# GC-MS metabolite panel of newly formed red blood cells from wild-type mice

Wild-type male C57BL/6 mice received a single biotin injection that tags all circulating red cells. Eight days later, untagged red cells, formed after the injection and therefore young, were collected as the fraction not bound by streptavidin beads and analysed by gas chromatography-mass spectrometry. The mice had been bled one day after labelling to boost new red cell production.

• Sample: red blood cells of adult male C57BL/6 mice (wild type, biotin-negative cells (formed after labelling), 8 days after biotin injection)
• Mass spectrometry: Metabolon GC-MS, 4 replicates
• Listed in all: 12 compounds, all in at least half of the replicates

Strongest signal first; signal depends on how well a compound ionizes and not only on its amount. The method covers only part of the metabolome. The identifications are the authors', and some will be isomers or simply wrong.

• Phosphate
• Lactic acid
• Cholesterol
• Alanine
• Serine
• Glycine
• Aspartic acid
• myo-Inositol
• Ornithine
• SM with a 16:0 acyl chain
• SM 18:1;O2/18:0
• Allantoin

Phosphate and lactic acid, the end product of glycolysis on which red cells depend for energy, lead the panel, followed by cholesterol and small amino acids.